# Daphnia magna APZ42_026128, Prefoldin subunit 1

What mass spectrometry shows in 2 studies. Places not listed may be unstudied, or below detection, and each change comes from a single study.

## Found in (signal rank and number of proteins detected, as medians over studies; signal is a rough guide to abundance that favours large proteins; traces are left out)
- whole body | no. 650 of 4400 (1 study)
- gut | no. 940 of 5000 (1 study)
- whole organism | no. 1500 of 2300 (1 study)